# Antibody-guided APEX2 proximity labelling of ALS-mutant profilin 1 M114T in methanol-fixed human HEK293T cells

The M114T mutation in profilin 1, an actin-binding protein, is linked to familial ALS and promotes aggregation in the cytoplasm. HEK293T cells expressing SunTag-tagged or untagged PFN1 M114T were fixed with methanol and incubated with a purified anti-SunTag antibody fused to APEX2, which biotinylates nearby proteins when given biotin-phenol and hydrogen peroxide. Biotinylated proteins were then enriched on streptavidin and identified by mass spectrometry.

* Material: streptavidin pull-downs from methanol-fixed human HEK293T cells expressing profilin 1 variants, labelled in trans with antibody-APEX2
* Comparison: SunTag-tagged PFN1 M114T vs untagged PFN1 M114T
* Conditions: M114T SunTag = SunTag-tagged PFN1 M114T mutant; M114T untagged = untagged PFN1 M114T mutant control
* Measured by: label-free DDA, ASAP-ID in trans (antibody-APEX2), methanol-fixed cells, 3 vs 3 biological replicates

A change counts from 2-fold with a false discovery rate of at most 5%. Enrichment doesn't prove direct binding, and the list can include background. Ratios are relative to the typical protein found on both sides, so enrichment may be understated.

Of 1138 proteins tested, 71 were enriched.

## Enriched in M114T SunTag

| gene | name | factor | replicates agreeing |
| --- | --- | --- | --- |
| CLPB | Mitochondrial disaggregase | 20× | 3/3 |
| LONP1 | Lon protease homolog, mitochondrial | 7.1× | 3/3 |
| DNAJC7 | DnaJ homolog subfamily C member 7 | 5× | 3/3 |
| FAF1 | FAS-associated factor 1 | 4.5× | 3/3 |
| PFN1 | Profilin-1 | 4.3× | 3/3 |
| TOMM70 | Mitochondrial import receptor subunit TOM70 | 4.3× | 3/3 |
| LARS2 | Leucine--tRNA ligase, mitochondrial | 4.2× | 3/3 |
| PRDX3 | Thioredoxin-dependent peroxide reductase, mitochondrial | 4.2× | 3/3 |
| ETFB | Electron transfer flavoprotein subunit beta | 4.1× | 3/3 |
| GPD2 | Glycerol-3-phosphate dehydrogenase, mitochondrial | 4× | 3/3 |
| HSPA1A/HSPA1B | Heat shock 70 kDa protein 1A | 3.8× | 3/3 |
| PMPCA | Mitochondrial-processing peptidase subunit alpha | 3.8× | 3/3 |
| SUCLA2 | Succinate--CoA ligase [ADP-forming] subunit beta, mitochondrial | 3.8× | 3/3 |
| PSMA4 | Proteasome subunit alpha type-4 | 3.8× | 3/3 |
| COPB2 | Coatomer subunit beta' | 3.8× | 3/3 |
| HDHD5 | Haloacid dehalogenase-like hydrolase domain-containing 5 | 3.7× | 3/3 |
| SEC23IP | SEC23-interacting protein | 3.6× | 3/3 |
| TSFM | Elongation factor Ts, mitochondrial | 3.6× | 3/3 |
| MTR | Methionine synthase | 3.5× | 3/3 |
| HSPA9 | Stress-70 protein, mitochondrial | 3.3× | 3/3 |
| NDUFS3 | NADH dehydrogenase [ubiquinone] iron-sulfur protein 3, mitochondrial | 3.3× | 3/3 |
| ATAD3A | ATPase family AAA domain-containing protein 3A | 3.2× | 3/3 |
| DNM1L | Dynamin-1-like protein | 3.2× | 3/3 |
| AIFM1 | Apoptosis-inducing factor 1, mitochondrial | 3.2× | 3/3 |
| IMMT | MICOS complex subunit MIC60 | 3.2× | 3/3 |
| HSPA8 | Heat shock cognate 71 kDa protein | 3.1× | 3/3 |
| STOML2 | Stomatin-like protein 2, mitochondrial | 3× | 3/3 |
| AARS2 | Alanine--tRNA ligase, mitochondrial | 3× | 3/3 |
| GRPEL1 | GrpE protein homolog 1, mitochondrial | 3× | 3/3 |
| PRDX4 | Peroxiredoxin-4 | 2.9× | 3/3 |
| ALDH2 | Aldehyde dehydrogenase, mitochondrial | 2.9× | 3/3 |
| ERP44 | Endoplasmic reticulum resident protein 44 | 2.9× | 3/3 |
| DCTN2 | Dynactin subunit 2 | 2.9× | 3/3 |
| HADHB | Trifunctional enzyme subunit beta, mitochondrial | 2.8× | 3/3 |
| VCP | Transitional endoplasmic reticulum ATPase | 2.8× | 3/3 |
| C1QBP | Complement component 1 Q subcomponent-binding protein, mitochondrial | 2.8× | 3/3 |
| SAMM50 | Sorting and assembly machinery component 50 homolog | 2.7× | 3/3 |
| HSPD1 | 60 kDa heat shock protein, mitochondrial | 2.6× | 3/3 |
| SDHA | Succinate dehydrogenase [ubiquinone] flavoprotein subunit, mitochondrial | 2.6× | 3/3 |
| SLC25A24 | Mitochondrial adenyl nucleotide antiporter SLC25A24 | 2.6× | 3/3 |
| GLS | Glutaminase kidney isoform, mitochondrial | 2.6× | 3/3 |
| GFM1 | Elongation factor G, mitochondrial | 2.6× | 3/3 |
| PSMC4 | 26S proteasome regulatory subunit 6B | 2.6× | 3/3 |
| SLC25A13 | Electrogenic aspartate/glutamate antiporter SLC25A13, mitochondrial | 2.5× | 3/3 |
| PDHB | Pyruvate dehydrogenase E1 component subunit beta, mitochondrial | 2.5× | 3/3 |
| MTHFD1L | Monofunctional C1-tetrahydrofolate synthase, mitochondrial | 2.5× | 3/3 |
| KIF5B | Kinesin-1 heavy chain | 2.5× | 3/3 |
| TRAP1 | Heat shock protein 75 kDa, mitochondrial | 2.5× | 3/3 |
| RACK1 | Small ribosomal subunit protein RACK1 | 2.5× | 3/3 |
| SEC31A | Protein transport protein Sec31A | 2.5× | 3/3 |
| TUFM | Elongation factor Tu, mitochondrial | 2.4× | 3/3 |
| PSMD7 | 26S proteasome non-ATPase regulatory subunit 7 | 2.4× | 3/3 |
| ATP5F1B | ATP synthase F(1) complex subunit beta, mitochondrial | 2.4× | 3/3 |
| NLN | Neurolysin, mitochondrial | 2.4× | 3/3 |
| ALDH1B1 | Aldehyde dehydrogenase X, mitochondrial | 2.4× | 3/3 |
| AGK | Acylglycerol kinase, mitochondrial | 2.4× | 3/3 |
| NDUFS2 | NADH dehydrogenase [ubiquinone] iron-sulfur protein 2, mitochondrial | 2.3× | 3/3 |
| HNRNPA0 | Heterogeneous nuclear ribonucleoprotein A0 | 2.3× | 3/3 |
| SERPINH1 | Serpin H1 | 2.3× | 3/3 |
| COX4I1 | Cytochrome c oxidase subunit 4 isoform 1, mitochondrial | 2.3× | 3/3 |
| ATP5PB | ATP synthase peripheral stalk subunit b, mitochondrial | 2.3× | 3/3 |
| DLAT | Dihydrolipoyllysine-residue acetyltransferase component of pyruvate dehydrogenase complex, mitochondrial | 2.2× | 3/3 |
| ECHS1 | Enoyl-CoA hydratase, mitochondrial | 2.2× | 3/3 |
| ATP5F1C | ATP synthase F(1) complex subunit gamma, mitochondrial | 2.2× | 3/3 |
| ACAT1 | Acetyl-CoA acetyltransferase, mitochondrial | 2.2× | 3/3 |
| LETM1 | Mitochondrial proton/calcium exchanger protein | 2.2× | 3/3 |
| GIGYF2 | GRB10-interacting GYF protein 2 | 2.1× | 3/3 |
| HSP90B1 | Endoplasmin | 2.1× | 3/3 |
| AP3B1 | AP-3 complex subunit beta-1 | 2.1× | 3/3 |
| IDH2 | Isocitrate dehydrogenase [NADP], mitochondrial | 2.1× | 3/3 |
| ETFA | Electron transfer flavoprotein subunit alpha, mitochondrial | 2.1× | 3/3 |

Mitochondrial proteins dominate the enriched set. They include the disaggregase CLPB and LON protease, the import machinery TOM70, SAMM50, GRPEL1, mortalin (HSPA9) and the processing peptidase PMPCA, as well as metabolic enzymes such as SUCLA2, ETFB and PDHB. Cytosolic quality control factors are present too, including DNAJC7, FAF1, HSP70 and a proteasome subunit, next to profilin 1 itself.